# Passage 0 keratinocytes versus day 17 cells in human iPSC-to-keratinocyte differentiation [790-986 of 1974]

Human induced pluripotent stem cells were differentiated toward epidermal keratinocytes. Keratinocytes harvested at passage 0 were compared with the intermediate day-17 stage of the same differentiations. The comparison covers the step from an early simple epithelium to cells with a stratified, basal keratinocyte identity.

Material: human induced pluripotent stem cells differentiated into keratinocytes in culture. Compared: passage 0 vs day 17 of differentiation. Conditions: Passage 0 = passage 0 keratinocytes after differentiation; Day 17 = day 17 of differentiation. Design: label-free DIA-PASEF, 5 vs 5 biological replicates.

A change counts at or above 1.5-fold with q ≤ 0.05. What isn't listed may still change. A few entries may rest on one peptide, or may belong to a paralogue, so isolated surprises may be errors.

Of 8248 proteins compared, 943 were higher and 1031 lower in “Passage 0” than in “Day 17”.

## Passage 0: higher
Caveolin-2 (CAV2) [P51636]: 2.1×, 5/5 agree, q=0.0002; High mobility group nucleosome-binding domain-containing protein 5 (HMGN5) [P82970]: 2.1×, 5/5 agree, q=0.004; Nuclear body protein SP140-like protein (SP140L) [Q9H930]: 2.1×, 3/3 agree, q=0.005; Hyaluronan mediated motility receptor (HMMR) [O75330]: 2.1×, 4/4 agree, q=0.05; Condensin complex subunit 1 (NCAPD2) [Q15021]: 2.1×, 5/5 agree, q=6e-05; Cytosolic phospholipase A2 (PLA2G4A) [P47712]: 2.1×, 5/5 agree, q=8e-05; Glypican-1 (GPC1) [P35052]: 2.1×, 5/5 agree, q=0.0002; Transmembrane protein 138 (TMEM138) [Q9NPI0]: 2.1×, 5/5 agree, q=0.001; Leucine-rich repeat transmembrane protein FLRT3 (FLRT3) [Q9NZU0]: 2.1×, 5/5 agree, q=0.0003; Ankyrin repeat domain-containing protein SOWAHC (SOWAHC) [Q53LP3]: 2.1×, 5/5 agree, q=0.001; R3H domain-containing protein 1 (R3HDM1) [Q15032]: 2.1×, 3/3 agree, q=0.01; Zinc finger protein 398 (ZNF398) [Q8TD17]: 2.1×, 4/4 agree, q=0.03.
C-type mannose receptor 2 (MRC2) [Q9UBG0]: 2.1×, 5/5 agree, q=0.0002; Tumor suppressor candidate 2 (TUSC2) [O75896]: 2.1×, 5/5 agree, q=0.007; Protein CDV3 homolog (CDV3) [Q9UKY7]: 2×, 4/5 agree, q=0.03; Nucleolar and coiled-body phosphoprotein 1 (NOLC1) [Q14978]: 2×, 5/5 agree, q=0.0006; Integrin alpha-2 (ITGA2) [P17301]: 2×, 5/5 agree, q=9e-05; PHD finger protein 21A (PHF21A) [Q96BD5]: 2×, 5/5 agree, q=0.004; Krueppel-like factor 13 (KLF13) [Q9Y2Y9]: 2×, 5/5 agree, q=0.002; Protein diaphanous homolog 3 (DIAPH3) [Q9NSV4]: 2×, 5/5 agree, q=0.001; Proline-rich protein 14 (PRR14) [Q9BWN1]: 2×, 5/5 agree, q=0.0004; Coiled-coil domain-containing protein 137 (CCDC137) [Q6PK04]: 2×, 5/5 agree, q=0.002; Carbonic anhydrase 13 (CA13) [Q8N1Q1]: 2×, 5/5 agree, q=0.004; Lymphokine-activated killer T-cell-originated protein kinase (PBK) [Q96KB5]: 2×, 5/5 agree, q=0.0005.
Protein mono-ADP-ribosyltransferase PARP14 (PARP14) [Q460N5]: 2×, 5/5 agree, q=0.0002; Filamin A-interacting protein 1-like (FILIP1L) [Q4L180]: 2×, 5/5 agree, q=0.0002; Condensin complex subunit 3 (NCAPG) [Q9BPX3]: 2×, 5/5 agree, q=7e-05; OCIA domain-containing protein 2 (OCIAD2) [Q56VL3]: 2×, 5/5 agree, q=0.0007; Filamin-binding LIM protein 1 (FBLIM1) [Q8WUP2]: 2×, 5/5 agree, q=0.004; Cytochrome c oxidase assembly factor 7 (COA7) [Q96BR5]: 2×, 5/5 agree, q=0.0005; ATP-binding cassette sub-family C member 4 (ABCC4) [O15439]: 2×, 3/3 agree, q=0.02; DNA damage-binding protein 2 (DDB2) [Q92466]: 2×, 5/5 agree, q=0.002; Glutathione S-transferase A4 (GSTA4) [O15217]: 2×, 5/5 agree, q=0.001; Ubiquitin-conjugating enzyme E2 S (UBE2S) [Q16763]: 2×, 2/2 agree, q=0.03; Talin-2 (TLN2) [Q9Y4G6]: 2×, 5/5 agree, q=0.0005; WD repeat domain phosphoinositide-interacting protein 2 (WIPI2) [Q9Y4P8]: 2×, 5/5 agree, q=0.004.
Transport and Golgi organization protein 6 homolog (TANGO6) [Q9C0B7]: 2×, 5/5 agree, q=0.0009; Plastin-2 (LCP1) [P13796]: 2×, 5/5 agree, q=0.0003; Transcription factor 7-like 1 (TCF7L1) [Q9HCS4]: 2×, 5/5 agree, q=0.001; Butyrophilin subfamily 3 member A3 (BTN3A3) [O00478]: 2×, 4/4 agree, q=0.01; N-lysine methyltransferase SMYD2 (SMYD2) [Q9NRG4]: 2×, 5/5 agree, q=0.002; Zinc finger protein 281 (ZNF281) [Q9Y2X9]: 2×, 5/5 agree, q=0.009; Atlastin-1 (ATL1) [Q8WXF7]: 2×, 5/5 agree, q=0.002; Small glutamine-rich tetratricopeptide repeat-containing protein beta (SGTB) [Q96EQ0]: 2×, 5/5 agree, q=0.002; DCN1-like protein 5 (DCUN1D5) [Q9BTE7]: 2×, 5/5 agree, q=0.0001; Interferon-induced, double-stranded RNA-activated protein kinase (EIF2AK2) [P19525]: 2×, 5/5 agree, q=0.0001; Rac GTPase-activating protein 1 (RACGAP1) [Q9H0H5]: 2×, 5/5 agree, q=0.001; Glucosylceramide transporter ABCA12 (ABCA12) [Q86UK0]: 2×, 5/5 agree, q=0.007.
Protein NEDD1 (NEDD1) [Q8NHV4]: 2×, 5/5 agree, q=0.0009; Protein PRRC2B (PRRC2B) [Q5JSZ5]: 2×, 5/5 agree, q=0.0003; Cytochrome P450 1B1 (CYP1B1) [Q16678]: 2×, 5/5 agree, q=0.002; Protein SPT2 homolog (SPTY2D1) [Q68D10]: 2×, 4/4 agree, q=0.009; Condensin complex subunit 2 (NCAPH) [Q15003]: 2×, 5/5 agree, q=0.0004; Peroxisomal carnitine O-octanoyltransferase (CROT) [Q9UKG9]: 2×, 5/5 agree, q=0.001; Methionine aminopeptidase 1D, mitochondrial (METAP1D) [Q6UB28]: 2×, 4/4 agree, q=0.006; Neudesin (NENF) [Q9UMX5]: 2×, 4/4 agree, q=0.01; UPF0547 protein C16orf87 (C16orf87) [Q6PH81]: 2×, 5/5 agree, q=0.01; Olfactomedin-like protein 2A (OLFML2A) [Q68BL7]: 2×, 5/5 agree, q=0.003; Caskin-2 (CASKIN2) [Q8WXE0]: 2×, 5/5 agree, q=0.0002; DENN domain-containing protein 2B (DENND2B) [P78524]: 2×, 5/5 agree, q=0.002.
Sestrin-3 (SESN3) [P58005]: 2×, 5/5 agree, q=0.0008; Insulin-like growth factor-binding protein 2 (IGFBP2) [P18065]: 2×, 5/5 agree, q=0.0005; RecQ-mediated genome instability protein 2 (RMI2) [Q96E14]: 2×, 5/5 agree, q=0.002; Sorting nexin-29 (SNX29) [Q8TEQ0]: 2×, 5/5 agree, q=0.008; Centromere protein F (CENPF) [P49454]: 2×, 5/5 agree, q=0.004; Caspase-1 (CASP1) [P29466]: 2×, 5/5 agree, q=0.005; Tubulin epsilon chain (TUBE1) [Q9UJT0]: 1.9×, 3/3 agree, q=0.02; ATP-sensitive inward rectifier potassium channel 15 (KCNJ15) [Q99712]: 1.9×, 4/4 agree, q=0.01; Fibrous sheath-interacting protein 2 (FSIP2) [Q5CZC0]: 1.9×, 2/2 agree, q=0.009; Vang-like protein 1 (VANGL1) [Q8TAA9]: 1.9×, 5/5 agree, q=0.0005; Inactive rhomboid protein 2 (RHBDF2) [Q6PJF5]: 1.9×, 5/5 agree, q=0.02; Protein NDRG4 (NDRG4) [Q9ULP0]: 1.9×, 4/4 agree, q=0.02.
Ataxin-7-like protein 3 (ATXN7L3) [Q14CW9]: 1.9×, 5/5 agree, q=0.01; Fanconi anemia group D2 protein (FANCD2) [Q9BXW9]: 1.9×, 5/5 agree, q=0.0008; Lysosomal cholesterol signaling protein (GPR155) [Q7Z3F1]: 1.9×, 5/5 agree, q=0.004; Girdin (CCDC88A) [Q3V6T2]: 1.9×, 5/5 agree, q=0.02; tRNA-splicing endonuclease subunit Sen15 (TSEN15) [Q8WW01]: 1.9×, 5/5 agree, q=0.009; Cyclin-dependent kinase 4 (CDK4) [P11802]: 1.9×, 5/5 agree, q=0.004; cGMP-dependent protein kinase 1 (PRKG1) [Q13976]: 1.9×, 3/3 agree, q=0.01; EH domain-containing protein 2 (EHD2) [Q9NZN4]: 1.9×, 5/5 agree, q=0.0003; Proline-rich protein PRCC (PRCC) [Q92733]: 1.9×, 5/5 agree, q=0.0002; Keratinocyte differentiation factor 1 (KDF1) [Q8NAX2]: 1.9×, 5/5 agree, q=0.002; Y-box-binding protein 1 (YBX1) [P67809]: 1.9×, 5/5 agree, q=0.02; CD109 antigen (CD109) [Q6YHK3]: 1.9×, 5/5 agree, q=0.0005.
Anion exchange protein 2 (SLC4A2) [P04920]: 1.9×, 3/3 agree, q=0.01; Pseudouridylate synthase 7 homolog (PUS7) [Q96PZ0]: 1.9×, 5/5 agree, q=0.0004; Epidermal growth factor receptor (EGFR) [P00533]: 1.9×, 5/5 agree, q=0.0001; Zinc finger protein 770 (ZNF770) [Q6IQ21]: 1.9×, 5/5 agree, q=0.02; Syntaxin-11 (STX11) [O75558]: 1.9×, 5/5 agree, q=0.03; Lysine-rich nucleolar protein 1 (KNOP1) [Q1ED39]: 1.9×, 5/5 agree, q=0.002; DNA excision repair protein ERCC-6-like (ERCC6L) [Q2NKX8]: 1.9×, 5/5 agree, q=0.0006; Myeloid leukemia factor 2 (MLF2) [Q15773]: 1.9×, 5/5 agree, q=0.001; Bifunctional epoxide hydrolase 2 (EPHX2) [P34913]: 1.9×, 5/5 agree, q=0.008; Serine/threonine-protein kinase greatwall (MASTL) [Q96GX5]: 1.9×, 5/5 agree, q=0.002; BolA-like protein 3 (BOLA3) [Q53S33]: 1.9×, 4/4 agree, q=0.04; Distal membrane-arm assembly complex protein 1 (DMAC1) [Q96GE9]: 1.9×, 5/5 agree, q=0.01.
HLA class I histocompatibility antigen, C alpha chain (HLA-C) [P10321]: 1.9×, 5/5 agree, q=0.003; Insulin receptor substrate 1 (IRS1) [P35568]: 1.9×, 5/5 agree, q=0.008; Protein Churchill (CHURC1) [Q8WUH1]: 1.9×, 5/5 agree, q=0.001.

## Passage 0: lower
Beta-galactosidase (GLB1) [P16278]: 2.2×, 5/5 agree, q=0.0001; DNA-dependent metalloprotease SPRTN (SPRTN) [Q9H040]: 2.2×, 4/4 agree, q=0.02; Organic cation/carnitine transporter 2 (SLC22A5) [O76082]: 2.2×, 3/3 agree, q=0.008; (Lyso)-N-acylphosphatidylethanolamine lipase (ABHD4) [Q8TB40]: 2.2×, 5/5 agree, q=0.0004; Lysophospholipase D GDPD1 (GDPD1) [Q8N9F7]: 2.2×, 5/5 agree, q=0.0003; GPI-anchor transamidase component PIGU (PIGU) [Q9H490]: 2.2×, 5/5 agree, q=0.0002; ADP-ribosylation factor-like protein 8A (ARL8A) [Q96BM9]: 2.2×, 5/5 agree, q=0.04; Tyrosine-protein kinase FRK (FRK) [P42685]: 2.2×, 5/5 agree, q=0.0008; Nuclear distribution protein nudE-like 1 (NDEL1) [Q9GZM8]: 2.2×, 5/5 agree, q=0.002; Transmembrane emp24 domain-containing protein 1 (TMED1) [Q13445]: 2.2×, 5/5 agree, q=0.0001; PTB domain-containing engulfment adapter protein 1 (GULP1) [Q9UBP9]: 2.2×, 5/5 agree, q=0.0003; 5'-nucleotidase domain-containing protein 2 (NT5DC2) [Q9H857]: 2.2×, 5/5 agree, q=0.0003; Clathrin light chain B (CLTB) [P09497]: 2.2×, 5/5 agree, q=0.001; Ras-related protein Rab-24 (RAB24) [Q969Q5]: 2.2×, 5/5 agree, q=0.0007; Phosphatase and actin regulator 2 (PHACTR2) [O75167]: 2.2×, 5/5 agree, q=0.005; Unconventional myosin-VI (MYO6) [Q9UM54]: 2.2×, 5/5 agree, q=5e-05; Calpain-5 (CAPN5) [O15484]: 2.2×, 5/5 agree, q=0.004; Delta-1-pyrroline-5-carboxylate dehydrogenase, mitochondrial (ALDH4A1) [P30038]: 2.2×, 5/5 agree, q=0.0003; Spectrin beta chain, non-erythrocytic 2 (SPTBN2) [O15020]: 2.1×, 5/5 agree, q=0.0007.
Protein kinase C and casein kinase substrate in neurons protein 2 (PACSIN2) [Q9UNF0]: 2.1×, 5/5 agree, q=0.0001; Lysosomal Pro-X carboxypeptidase (PRCP) [P42785]: 2.1×, 5/5 agree, q=0.0003; Ras-related protein Rab-11A (RAB11A) [P62491]: 2.1×, 5/5 agree, q=0.005; Lysosome-associated membrane glycoprotein 2 (LAMP2) [P13473]: 2.1×, 5/5 agree, q=0.007; Protein SERAC1 (SERAC1) [Q96JX3]: 2.1×, 4/5 agree, q=0.02; N-sulphoglucosamine sulphohydrolase (SGSH) [P51688]: 2.1×, 5/5 agree, q=0.0007; Proton myo-inositol cotransporter (SLC2A13) [Q96QE2]: 2.1×, 5/5 agree, q=0.005; Cytidine deaminase (CDA) [P32320]: 2.1×, 5/5 agree, q=0.02; Epsin-3 (EPN3) [Q9H201]: 2.1×, 5/5 agree, q=0.0007; Galactocerebrosidase (GALC) [P54803]: 2.1×, 5/5 agree, q=7e-05; Guanine nucleotide-binding protein subunit alpha-14 (GNA14) [O95837]: 2.1×, 5/5 agree, q=0.003; FUN14 domain-containing protein 1 (FUNDC1) [Q8IVP5]: 2.1×, 4/5 agree, q=0.03; Tyrosine-protein kinase Lyn (LYN) [P07948]: 2.1×, 5/5 agree, q=0.006; Prostaglandin E synthase (PTGES) [O14684]: 2.1×, 5/5 agree, q=0.0002; Membrane protein BRI3 (BRI3) [O95415]: 2.1×, 5/5 agree, q=0.001; 3'-5' exoribonuclease 1 (ERI1) [Q8IV48]: 2.1×, 5/5 agree, q=0.0002; N-acetyltaurine hydrolase (PTER) [Q96BW5]: 2.1×, 5/5 agree, q=0.003; Propionyl-CoA carboxylase beta chain, mitochondrial (PCCB) [P05166]: 2.1×, 5/5 agree, q=0.0003; ER lumen protein-retaining receptor 3 (KDELR3) [O43731]: 2.1×, 4/4 agree, q=0.004.
Semaphorin-3B (SEMA3B) [Q13214]: 2.1×, 3/3 agree, q=0.05; Serine/threonine-protein kinase PAK 6 (PAK6) [Q9NQU5]: 2.1×, 5/5 agree, q=0.0008; Procathepsin L (CTSL) [P07711]: 2.1×, 5/5 agree, q=0.0004; Di-N-acetylchitobiase (CTBS) [Q01459]: 2.1×, 5/5 agree, q=0.0001; Rab GTPase-binding effector protein 2 (RABEP2) [Q9H5N1]: 2.1×, 5/5 agree, q=0.02; Insulin receptor (INSR) [P06213]: 2.1×, 5/5 agree, q=0.001; Leucine-rich repeat neuronal protein 1 (LRRN1) [Q6UXK5]: 2.1×, 5/5 agree, q=0.01; Xylosyl- and glucuronyltransferase LARGE1 (LARGE1) [O95461]: 2.1×, 5/5 agree, q=0.001; Mitochondrial import inner membrane translocase subunit Tim21 (TIMM21) [Q9BVV7]: 2.1×, 4/4 agree, q=0.01; Persulfide dioxygenase ETHE1, mitochondrial (ETHE1) [O95571]: 2.1×, 5/5 agree, q=7e-05; Dedicator of cytokinesis protein 11 (DOCK11) [Q5JSL3]: 2.1×, 5/5 agree, q=0.0002; 5'-AMP-activated protein kinase catalytic subunit alpha-2 (PRKAA2) [P54646]: 2.1×, 5/5 agree, q=0.0001; Fibrillin-3 (FBN3) [Q75N90]: 2.1×, 3/3 agree, q=0.01; Solute carrier family 2, facilitated glucose transporter member 8 (SLC2A8) [Q9NY64]: 2.1×, 4/4 agree, q=0.002; Glucose-6-phosphate exchanger SLC37A4 (SLC37A4) [O43826]: 2.1×, 5/5 agree, q=0.004; Deoxyribonuclease-1 (DNASE1) [P24855]: 2.1×, 4/4 agree, q=0.006; Cathepsin D (CTSD) [P07339]: 2.1×, 5/5 agree, q=7e-05; Epidermal growth factor receptor substrate 15 (EPS15) [P42566]: 2.1×, 5/5 agree, q=0.001; Methylthioribulose-1-phosphate dehydratase (APIP) [Q96GX9]: 2.1×, 5/5 agree, q=0.0007.
Voltage-gated monoatomic cation channel TMEM109 (TMEM109) [Q9BVC6]: 2.1×, 5/5 agree, q=0.001; Acylphosphatase-1 (ACYP1) [P07311]: 2.1×, 5/5 agree, q=0.0002; Syntaxin-3 (STX3) [Q13277]: 2.1×, 5/5 agree, q=0.0002; Thioredoxin-dependent peroxide reductase, mitochondrial (PRDX3) [P30048]: 2.1×, 5/5 agree, q=0.0005; Sodium-dependent multivitamin transporter (SLC5A6) [Q9Y289]: 2.1×, 5/5 agree, q=0.0002; Microtubule-associated protein RP/EB family member 2 (MAPRE2) [Q15555]: 2×, 5/5 agree, q=0.0002; Methylenetetrahydrofolate reductase (NADPH) (MTHFR) [P42898]: 2×, 5/5 agree, q=0.003; Deoxyribonuclease-2-alpha (DNASE2) [O00115]: 2×, 5/5 agree, q=0.001; Prenylcysteine oxidase 1 (PCYOX1) [Q9UHG3]: 2×, 5/5 agree, q=0.002; Complement C1q tumor necrosis factor-related protein 6 (C1QTNF6) [Q9BXI9]: 2×, 4/4 agree, q=0.03; Membrane-bound acylglycerophosphatidylinositol O-acyltransferase MBOAT7 (MBOAT7) [Q96N66]: 2×, 5/5 agree, q=0.0001; 5'-AMP-activated protein kinase subunit gamma-2 (PRKAG2) [Q9UGJ0]: 2×, 5/5 agree, q=0.003; Gamma-aminobutyric acid receptor-associated protein (GABARAP) [O95166]: 2×, 4/4 agree, q=0.02; Metal cation symporter ZIP8 (SLC39A8) [Q9C0K1]: 2×, 4/4 agree, q=0.02; PRKCA-binding protein (PICK1) [Q9NRD5]: 2×, 5/5 agree, q=0.003; Phosphopantothenate--cysteine ligase (PPCS) [Q9HAB8]: 2×, 5/5 agree, q=0.002; Calcium/calmodulin-dependent protein kinase type II subunit delta (CAMK2D) [Q13557]: 2×, 5/5 agree, q=0.0002; Glycogenin-2 (GYG2) [O15488]: 2×, 4/4 agree, q=0.003; Ubiquitin-associated and SH3 domain-containing protein B (UBASH3B) [Q8TF42]: 2×, 5/5 agree, q=0.006.
Uridylate-specific endoribonuclease (ENDOU) [P21128]: 2×, 5/5 agree, q=0.005; Solute carrier family 2, facilitated glucose transporter member 1 (SLC2A1) [P11166]: 2×, 5/5 agree, q=0.0003; Cytochrome b5 (CYB5A) [P00167]: 2×, 3/3 agree, q=0.04; Katanin p60 ATPase-containing subunit A-like 2 (KATNAL2) [Q8IYT4]: 2×, 3/3 agree, q=0.04; Cyclic GMP-AMP phosphodiesterase SMPDL3A (SMPDL3A) [Q92484]: 2×, 5/5 agree, q=0.0005; Dehydrogenase/reductase SDR family member 13 (DHRS13) [Q6UX07]: 2×, 5/5 agree, q=0.0003; Ral guanine nucleotide dissociation stimulator-like 2 (RGL2) [O15211]: 2×, 5/5 agree, q=0.0006; Tensin-1 (TNS1) [Q9HBL0]: 2×, 5/5 agree, q=0.001; PRA1 family protein 3 (ARL6IP5) [O75915]: 2×, 5/5 agree, q=0.0006; Alpha-mannosidase 2x (MAN2A2) [P49641]: 2×, 3/3 agree, q=0.02; 1-phosphatidylinositol 4,5-bisphosphate phosphodiesterase gamma-2 (PLCG2) [P16885]: 2×, 5/5 agree, q=0.0005; Palmitoyltransferase ZDHHC18 (ZDHHC18) [Q9NUE0]: 2×, 5/5 agree, q=0.001; Receptor expression-enhancing protein 5 (REEP5) [Q00765]: 2×, 5/5 agree, q=0.002; Apolipoprotein E (APOE) [P02649]: 2×, 5/5 agree, q=0.005; Sodium-coupled neutral amino acid transporter 7 (SLC38A7) [Q9NVC3]: 2×, 5/5 agree, q=0.02; UDP-glucuronic acid decarboxylase 1 (UXS1) [Q8NBZ7]: 2×, 5/5 agree, q=0.001; Dolichyl-diphosphooligosaccharide--protein glycosyltransferase subunit TUSC3 (TUSC3) [Q13454]: 2×, 5/5 agree, q=0.0008; Medium-chain acyl-CoA ligase ACSF2, mitochondrial (ACSF2) [Q96CM8]: 2×, 5/5 agree, q=0.0003; ADP-ribosylation factor 3 (ARF3/ARF1) [P61204]: 2×, 5/5 agree, q=0.003.
Lipolysis-stimulated lipoprotein receptor (LSR) [Q86X29]: 2×, 5/5 agree, q=0.0009; Palmitoyl-protein thioesterase 1 (PPT1) [P50897]: 2×, 5/5 agree, q=0.0001; F-box/LRR-repeat protein 8 (FBXL8) [Q96CD0]: 2×, 5/5 agree, q=0.007.